Title: mrpl30 Large ribosomal subunit protein uL30m, Danio rerio

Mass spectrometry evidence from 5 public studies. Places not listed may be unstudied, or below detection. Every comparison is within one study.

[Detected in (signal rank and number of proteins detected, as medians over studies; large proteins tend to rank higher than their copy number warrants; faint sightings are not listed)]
  liver: no. 1700 of 5200 (1 study)
  ventricle: no. 2400 of 5000 (1 study)
  embryo: no. 3200 of 7700 (1 study)
  PAC2 cells: no. 2900 of 6400 (1 study)
  atrium: no. 3000 of 5300 (1 study)
  larval trunk: no. 3100 of 5700 (1 study)

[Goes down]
  day 28 (late stationary phase) vs day 4 (early exponential phase) [zebrafish PAC2 embryonic cell line cultured cells]: 2.3-fold (n=3)
  day 18 (early stationary phase) vs day 7 (mid-exponential phase) [zebrafish PAC2 embryonic cell line cultured cells]: 2.2-fold (n=3)